NRP1, Nodulin-related protein 1 in Arabidopsis thaliana

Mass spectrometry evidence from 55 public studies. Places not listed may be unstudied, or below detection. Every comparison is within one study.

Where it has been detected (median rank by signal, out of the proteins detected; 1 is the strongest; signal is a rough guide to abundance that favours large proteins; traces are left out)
  mature pollen | #200 of 3700 (1 study)
  phyllosphere (Methylobacterium extorquens with Arabidopsis thaliana) | #310 of 2200 (1 study)
  cell suspension culture | #680 of 4800 (1 study)
  cultured cells | #730 of 3500 (3 studies, 190 to 2500)
  leaf trichomes | #460 of 940 (1 study)
  embryo | #710 of 1900 (1 study)
  seedling | #1100 of 4200 (14 studies, middle half 790 to 1500)
  leaf | #870 of 2600 (13 studies, middle half 430 to 1200)
  whole plant | #1400 of 4800 (4 studies, 1100 to 2900)
  root | #1600 of 5700 (6 studies, 530 to 3100)
  shoot | #1600 of 4400 (5 studies, 820 to 3900)
  dry seed | #1300 of 2800 (1 study)
  leaf epidermis | #1500 of 3700 (1 study)
  leaf epidermis (Arabidopsis thaliana with Fusarium graminearum) | #1500 of 3600 (1 study)
  rosette | #1600 of 3800 (3 studies, 570 to 1700)
  seedling (Arabidopsis thaliana with Actinacidiphila bryophytorum) | #1500 of 2400 (1 study)
  seedling (Arabidopsis thaliana with Actinacidiphila cocklensis) | #1500 of 2400 (1 study)

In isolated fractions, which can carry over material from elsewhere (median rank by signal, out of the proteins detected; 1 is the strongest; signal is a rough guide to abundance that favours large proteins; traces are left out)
  cell suspension culture, soluble fraction | #600 of 6000 (1 study)
  leaf, membranes | #580 of 2600 (1 study)
  hypocotyl, cytosol | #620 of 2900 (1 study)

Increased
  phosphate vs phosphate-starved [Arabidopsis thaliana suspension cell cultures]: 1.9× (n=4)
  phosphite vs phosphate-starved [Arabidopsis thaliana suspension cell cultures]: 1.6× (n=4)
  ciaf1-1 mutant vs wild type Col-0 [leaves of mature rosette of Arabidopsis thaliana]: 1.4× (n=2)
  90 min twilight vs 0 min twilight in wild type [rosettes of Arabidopsis thaliana Col-0 plants grown in 12 h light/12 h dark]: 1.5× (n=4)
  48 h vs 26 h after imbibition [seeds of Arabidopsis thaliana Col-0]: 3× (n=3)
  imbibed (48 h) vs after-ripened seeds, monosomal fraction [seeds of Arabidopsis thaliana accession Col-0]: 4.1× (n=3)

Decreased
  cold (5 °C, 7 days) at low light vs 20 °C at standard light, both with dexamethasone [leaves of hydroponically grown Arabidopsis thaliana plants carrying dexamethasone-inducible Agrobacterium ipt (DEX:IPT)]: 2.2×
  carbon starvation vs control with carbon, in atg5 knockout [Arabidopsis thaliana plants]: 2.5× (n=4)
  carbon starvation vs control with carbon, in atg7 knockout [Arabidopsis thaliana plants]: 2.8× (n=4)
  carbon starvation vs control with carbon, in atg8 nine-gene mutant [Arabidopsis thaliana plants]: 2.4× (n=4)